## 5567368 – Coatomer subunit beta', Aedes aegypti

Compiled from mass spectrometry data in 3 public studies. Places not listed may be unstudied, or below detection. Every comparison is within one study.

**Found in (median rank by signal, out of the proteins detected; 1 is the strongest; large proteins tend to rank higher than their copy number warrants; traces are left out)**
  larva | rank 290 of 860 (1 study)
  Aag-2 cells | rank 540 of 1400 (1 study)
  Aag-2 cells (Aedes aegypti with Chikungunya virus) | rank 550 of 1300 (1 study)
  testis (Aedes aegypti with Wolbachia pipientis) | rank 780 of 2400 (1 study)

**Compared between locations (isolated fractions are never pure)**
  early embryo vs testis, in Aedes aegypti: 5.9× lower (n=3)